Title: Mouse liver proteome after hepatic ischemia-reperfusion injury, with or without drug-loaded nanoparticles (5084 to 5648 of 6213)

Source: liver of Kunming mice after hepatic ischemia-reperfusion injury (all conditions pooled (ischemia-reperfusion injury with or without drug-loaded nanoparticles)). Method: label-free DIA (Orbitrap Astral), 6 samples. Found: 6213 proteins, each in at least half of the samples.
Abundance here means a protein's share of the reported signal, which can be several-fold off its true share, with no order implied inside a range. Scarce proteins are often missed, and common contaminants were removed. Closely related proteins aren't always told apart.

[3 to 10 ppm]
symbol	protein id
Aagab	Q8R2R3
Aar2	Q9D2V5
Abcc9	P70170
Abcd4	O89016
Abhd18	Q8C1A9
Abhd5	Q9DBL9
Abitram	Q80ZQ9
Acmsd	Q8R519
Adam23	Q9R1V7
Adar	Q99MU3
Adat1	Q9JHI2
Adcy9	P51830
Adgre5	Q9Z0M6
Adgrl2	Q8JZZ7
Adissp	Q9D1K7
Agpat1	O35083
Akap10	O88845
Akap8l	Q9R0L7
Alg1	Q921Q3
Alg13	Q9D8C3
Alg6	Q3TAE8
Ammecr1l/Ammecr1	Q8JZZ6
Ampd3	O08739
Anapc2	Q8BZQ7
Anapc4	Q91W96
Ankrd13a	Q80UP5
Antkmt	Q501J2
Ap4e1	Q80V94
Ap4m1	Q9JKC7
Ap5z1	Q3U829
Arhgap18	Q8K0Q5
Arhgap29	Q8CGF1
Arhgap42	B2RQE8
Arhgef40	Q3UPH7
Arid1b	E9Q4N7
Arl15	Q8BGR6
Arl5b	Q9D4P0
Armcx3	Q8BHS6
Arxes1/Arxes2	C0HK79
Ascc1	Q9D8Z1
Atf7ip	Q7TT18
Atg2a	Q6P4T0
Atp11a	P98197
Atp2c1	Q80XR2
Atraid	Q6PGD0
Atrn	Q9WU60
B4galt5	Q9JMK0
Bad	Q61337
Bcar1	Q61140
Bckdk	O55028
Bcr	Q6PAJ1
Becn1	O88597
Bicd2	Q921C5
Bin3	Q9JI08
Bloc1s2	Q9CWG9
Blzf1	Q8R2X8
Brd3	Q8K2F0
Cacul1	Q8R0X2
Cadm3	Q99N28
Cand2	Q6ZQ73
Card19	Q9D1I2
Casd1	Q7TN73
Caskin2	Q8VHK1
Casp1	P29452
Cbr3	Q8K354
Cc2d1a	Q8K1A6
Cc2d1b	Q8BRN9
Ccdc50	Q810U5
Ccpg1	Q640L3
Cd177	Q8R2S8
Cd2bp2	Q9CWK3
Cd44	P15379
Cd48	P18181
Cdk12	Q14AX6
Cdk18	Q04899
Cdk4	P30285
Cebpzos	Q8BTE5
Cetn2	Q9R1K9
Cfap20	Q8BTU1
Chd2	E9PZM4
Chia	Q91XA9
Chn2	Q80XD1
Ciao2a	Q9DCL2
Ciao2b	Q9D187
Clcn2	Q9R0A1
Clcn7	O70496
Clec1b	Q9JL99
Cln5	Q3UMW8
Cmss1	Q9CZT6
Cnnm3	Q32NY4
Cnot7	Q60809
Cnot8	Q9D8X5
COA4	Q8BT51
Cobl	Q5NBX1
Col6a1	Q04857
Colec10	Q8CF98
Coq10b	Q3THF9
Cox16	Q9CR63
Cpsf4	Q8BQZ5
Creb3l3	Q91XE9
Crebbp	P45481
Csf1r	P09581
Cstf2t	Q8C7E9
Ctcf	Q61164
Ctla2a	P12399
Ctsk	P55097
Ctu2	Q3U308
Cux1	P70403
Cwc22	Q8C5N3
Cwc27	Q3TKY6
Cyb5d2	Q5SSH8
Cyp7a1	Q64505
Cyria	Q8BHZ0
D8Ertd738e	Q8R1F0
Dalrd3	Q6PJN8
Dbn1	Q9QXS6
Dbr1	Q923B1
Dcaf5	Q80T85
Dcaf6	Q9DC22
Dcun1d2	Q8BZJ7
Dennd1a	Q8K382
Dgat2	Q9DCV3
Dgka	O88673
Dgkz	Q80UP3
Dhx58	Q99J87
Dimt1	Q9D0D4
Dip2a	Q8BWT5
Dnaaf5	B9EJR8
Dnajc21	E9Q8D0
Dnajc22	Q8CHS2
Dnajc24	Q91ZF0
Dnajc5	P60904
Dnajc9	Q91WN1
Dnmbp	Q6TXD4
Dock10	Q8BZN6
Dock2	Q8C3J5
Dock4	P59764
Dop1b	Q3UHQ6
Dph7	Q9CYU6
Dpp8	Q80YA7
Drap1	Q9D6N5
Dstyk	Q6XUX1
Dusp12	Q9D0T2
Dusp22	Q99N11
Dvl1	P51141
Dynlt3	P56387
Eaf1	Q9D4C5
Edem2	Q8BJT9
Eef1akmt1	Q9CY45
Eef1akmt4-Ece2/Eef1akmt4	P0DPD9
Ehbp1	Q69ZW3
Eif2ak4	Q9QZ05
Elmo2	Q8BHL5
Elp4	Q9ER73
Emc9	Q9DB76
Entpd8	Q8K0L2
Epb41l3	Q9WV92
Epg5	Q80TA9
Eral1	Q9CZU4
Ercc2	O08811
Etnk1	Q9D4V0
Evl	P70429
Exd2	Q8VEG4
Exog	Q8C163
Exosc5	Q9CRA8
Extl2	Q9ES89
Fam120c	Q8C3F2
Fam151b	D3YUE4
Fam234b	Q8BYI8
Fam76a	Q922G2
Fastkd5	Q7TMV3
Fbxl20	Q9CZV8
Fbxo7	Q3U7U3
Fbxw11	Q5SRY7
Fcf1	Q9CTH6
Fchsd2	Q3USJ8
Fibp	Q9JI19
Fig4	Q91WF7
Flt4	P35917
Fto	Q8BGW1
Gatad2b	Q8VHR5
Gemin5	Q8BX17
Gga3	Q8BMI3
Ggh	Q9Z0L8
Gigyf1	Q99MR1
Gimap9	G3X987
Gp1ba	O35930
Gpatch8	A2A6A1
Gpn1	Q8VCE2
Gramd2b	Q6PEM6
Grtp1	Q9D3N8
Gtf2e1	Q9D0D5
Gtf2f1	Q3THK3
Gtf2f2	Q8R0A0
Gtf2h2	Q9JIB4
Gtf3c5	Q8R2T8
Gusb	P12265
Gys1	Q9Z1E4
Gzma	P11032
H2-Aa	P04227
H2-T23	P06339
Hat1	Q8BY71
Hif1an	Q8BLR9
Hspa12a	Q8K0U4
Ifi27l2b	Q8VC49
Igf2bp2	Q5SF07
Igf2bp3	Q9CPN8
Igfbp3	P47878
Igfbp5	Q07079
Igkv5-48	P01642
Ikbkg	O88522
Il16	O54824
Il18	P70380
Impact	O55091
Inhbc	P55104
Inpp4a	Q9EPW0
Ints2	Q80UK8
Ints5	Q8CHT3
Irak4	Q8R4K2
Irf9	Q61179
Isca1	Q9D924
Itfg2	Q91WI7
Itga3	Q62470
Itga8	A2ARA8
Itpk1	Q8BYN3
Kat7	Q5SVQ0
Kat8	Q9D1P2
Kct2	Q8K201
Kctd10	Q922M3
Kdm3b	Q6ZPY7
Keap1	Q9Z2X8
Khdc4	Q3TCX3
Khdrbs3	Q9R226
Khnyn	Q80U38
Kiaa1671	Q8BRV5
Kifbp	Q6ZPU9
Klhdc4	Q921I2
Klhl22	Q99JN2
Kri1	Q8VDQ9
Lpcat2	Q8BYI6
Lrch1	P62046
Lrrc20	Q8CI70
Lrrc8d	Q8BGR2
Lsm14a	Q8K2F8
Lxn	P70202
Lyrm2	Q8R033
Lyrm7	Q9DA03
Maco1	Q7TQE6
Mad1l1	Q9WTX8
Maea	Q4VC33
Maged1	Q9QYH6
Magix	Q4KL35
Map3k2	Q61083
Mapk12	O08911
Mapk8	Q91Y86
Mark2	Q05512
Mblac2	Q8BL86
Mcm3ap	Q9WUU9
Mcm5	P49718
Mcm6	P97311
Mcm7	Q61881
Mcts2	Q9CQ21
Mea1	Q64327
Med14	A2ABV5
Mertk	Q60805
Mettl16	Q9CQG2
Mfsd1	Q9DC37
Mgmt	P26187
Mid1ip1	Q9CQ20
Mitd1	Q8VDV8
Mknk1	O08605
Mmp9	P41245
Mnat1	P51949
Morc3	F7BJB9
Morf4l2	Q9R0Q4
Mpp7	Q8BVD5
Mpzl2	O70255
Mrpl30	Q9D7N6
Mrps17	Q9CQE3
Mrtfb	P59759
Mterf4	Q8BVN4
Mtfr1	Q99MB2
Mtif3	Q9CZD5
Mtmr12	Q80TA6
Mtmr14	Q8VEL2
Mtrf1l	Q8BJU9
Mtrfr	Q80VP5
Mvb12a	Q78HU3
Myh11	O08638
Myl9	Q9CQ19
Myo1g	Q5SUA5
Naa30	Q8CES0
Nat9	Q3UG98
Ncbp3	Q8BZR9
Ncf1	Q09014
Ncoa4	Q5U4H9
Ncor1	Q60974
Nek6	Q9ES70
Nelfa	Q8BG30
Nelfcd	Q922L6
Neu3	Q9JMH7
Nf1	Q04690
Nfix	P70257
Nfkbia	Q9Z1E3
Nfx1	B1AY10
Nktr	P30415
Nle1	Q8VEJ4
Nme6	O88425
Nme7	Q9QXL8
Nob1	Q8BW10
Nol9	Q3TZX8
Nop14	Q8R3N1
Notch2	O35516
Ntaq1	Q80WB5
Nudt13	Q8JZU0
Opa3	Q505D7
Osbpl2	Q8BX94
Otud6b	Q8K2H2
Otud7b	B2RUR8
Ovca2	Q9D7E3
P01636	P01636
P10404	P10404
P3h1	Q3V1T4
P3h3	Q8CG70
Pak4	Q8BTW9
Paox	Q8C0L6
Pck2	Q8BH04
Pde5a	Q8CG03
Pde6d	O55057
Pdp2	Q504M2
Pdpr	Q7TSQ8
Pdrg1	P59048
Pdss1	Q33DR2
Pdxp	P60487
Pex2	P55098
Pfkp	Q9WUA3
Pglyrp1	O88593
Pgm5	Q8BZF8
Phf6	Q9D4J7
Phka1	P18826
Pigb	Q9JJQ0
Pigo	Q9JJI6
Pik3c2a	Q61194
Pirb	P97484
Pja1	O55176
Pkp4	Q68FH0
Pla2g4a	P47713
Plaat3	Q8R3U1
Podxl	Q9R0M4
Polr1b	P70700
Polr1f	Q78WZ7
Pomt1	Q8R2R1
Pou2f1	P25425
Ppig	A2AR02
Ppil3	Q9D6L8
Ppl	Q9R269
Ppp1r12b	Q8BG95
Ppp1r37	Q8BKR5
Ppp1r3b	Q8C767
Ppp1r9b	Q6R891
Prkcd	P28867
Prkci	Q62074
Prkd2	Q8BZ03
Prkg1	P0C605
Prmt3	Q922H1
Prmt7	Q922X9
Prmt9	Q3U3W5
Psat1	Q99K85
Pstk	Q8BP74
Pts	Q9R1Z7
Pyhin1	Q8BV49
Q3TQI7	Q3TQI7
Q8C3W1	Q8C3W1
Q8C5K5	Q8C5K5
Q91WD4	Q91WD4
Q91Z58	Q91Z58
Rab20	P35295
Rab23	P35288
Rab27b	Q99P58
Rab29	Q91YQ1
Rab30	Q923S9
Rap2b	P61226
Rasa3	Q60790
Rbck1	Q9WUB0
Rbfa	Q6P3B9
Rbm28	Q8CGC6
Rbm42	Q91V81
Rbm5	Q91YE7
Rbms2	Q8VC70
Rbmx	Q9WV02
Rcbtb2	Q99LJ7
Rcc1l	Q9CYF5
Rchy1	Q9CR50
Rcl1	Q9JJT0
Rcor1	Q8CFE3
Repin1	Q5U4E2
Retreg2	Q6NS82
Rex1bd	Q9CYZ6
Rexo4	Q6PAQ4
Rfc1	P35601
Rfc2	Q9WUK4
Rfc5	Q9D0F6
Rhpn2	Q8BWR8
Ring1	O35730
Ripk3	Q9QZL0
Rnaseh2c	Q9CQ18
Rnf139	Q7TMV1
Rnf149	Q3U2C5
Rogdi	Q3TDK6
Rps6ka3	P18654
Rpusd3	Q14AI6
Rrp15	Q9CYX7
Rsl24d1	Q99L28
Rsrc1	Q9DBU6
S100a4	P07091
Sash1	P59808
Scaf1	Q5U4C3
Scamp2	Q9ERN0
Scap	Q6GQT6
Sccpdh	Q8R127
Sdcbp	O08992
Sde2	Q8K1J5
Sdhaf3	Q8BQU3
Secisbp2	Q3U1C4
Secisbp2l	Q6A098
Serpinb8	O08800
Serpine1	P22777
Serpine2	Q07235
Sh2d4a	Q9D7V1
Sh3bp1	P55194
Sh3kbp1	Q8R550
Shank3	Q4ACU6
Shb	Q6PD21
Shroom2	A2ALU4
Siae	P70665
Sirt4	Q8R216
Skap2	Q3UND0
Skt	A2AQ25
Slain2	Q8CI08
Slc12a4	Q9JIS8
Slc22a5	Q9Z0E8
Slc22a7	Q91WU2
Slc25a24	Q8BMD8
Slc30a6	Q8BJM5
Slc35a2	Q9R0M8
Slc35d2	Q762D5
Slc38a7	Q8BWH0
Slc39a4	Q78IQ7
Slc3a1	Q91WV7
Slc40a1	Q9JHI9
Slc43a3	A2AVZ9
Slc6a9	P28571
Slu7	Q8BHJ9
Slx9	P58468
Smad4	P97471
Smarcc1	P97496
Smg8	Q8VE18
Smug1	Q6P5C5
Snrnp27	Q8K194
Snupn	Q80W37
Snx10	Q9CWT3
Snx15	Q91WE1
Soat1	Q61263
Spin1	Q61142
Ssh3	Q8K330
St7	Q99M96
Stambp	Q9CQ26
Stat5a	P42230
Steep1	Q8VDP2
Stx2	Q00262
Suz12	Q80U70
Syf2	Q9D198
Syk	P48025
Syne2	Q6ZWQ0
Taf10	Q8K0H5
Taf5	Q8C092
Taf6	Q62311
Tamm41	Q3TUH1
Tbc1d10a	P58802
Tbc1d10b	Q8BHL3
Tbc1d13	Q8R3D1
Tbc1d20	Q9D9I4
Tbc1d2b	Q3U0J8
Tcea3	P23881
Tdrd3	Q91W18
Tdrkh	Q80VL1
Terf2	O35144
Tgfb1i1	Q62219
Tgfbrap1	Q3UR70
Thbd	P15306
Thg1l	Q9CY52
Tigar	Q8BZA9
Tinagl1	Q99JR5
Tle5	P63002
Tma16	Q9CR02
Tmcc1	Q69ZZ6
Tmem131	O70472
Tmem141	A2AJB2
Tmem201	A2A8U2
Tmem209	Q8BRG8
Tmem63a	Q91YT8
Tmem69	Q3KQJ0
Tmem87a	Q8BXN9
Tmub1	Q9JMG3
Tnrc6b	Q8BKI2
Toe1	Q9D2E2
Tom1l1	Q923U0
Tomm40l	Q9CZR3
Tpcn1	Q9EQJ0
Trafd1	Q3UDK1
Trim33	Q99PP7
Trip6	Q9Z1Y4
Tsen15	Q8R3W5
Tsen34	Q8BMZ5
Tspan14	Q8QZY6
Ttc19	Q8CC21
Ttc27	Q8CD92
Ttc33	Q9D6K7
Tubgcp2	Q921G8
Twsg1	Q9EP52
Tyk2	Q9R117
Ubap1	Q8BH48
Ube2q1	Q7TSS2
Urb1	Q571H0
Uri1	Q3TLD5
Urm1	Q9D2P4
Usp25	P57080
Usp3	Q91W36
Usp30	Q3UN04
Usp8	Q80U87
Utp11	Q9CZJ1
Utp14a	Q640M1
Utp18	Q5SSI6
Utp4	Q8R2N2
Vps37b	Q8R0J7
Vps41	Q5KU39
Was	P70315
Wdfy2	Q8BUB4
Wdfy3	Q6VNB8
Wdr24	Q8CFJ9
Wdr37	Q8CBE3
Wdr4	Q9EP82
Wdr44	Q6NVE8
Wdr46	Q9Z0H1
Wdr59	Q8C0M0
Wdr73	Q9CWR1
Wdr74	Q8VCG3
Wdr81	Q5ND34
Wdtc1	Q80ZK9
Wfs1	P56695
Wipf3	P0C7L0
Wwox	Q91WL8
Xiap	Q60989
Zbtb7b	Q64321
Zcchc24	B2RVL6
Zfp36	P22893
Zftraf1	P0DW87
Zhx2	Q8C0C0
Zmynd11	Q8R5C8
Znf385a	Q8VD12
Znf593	Q9DB42
Znf830	Q8R1N0
Zng1	Q8VEH6
Zswim8	Q3UHH1
Zyg11b	Q3UFS0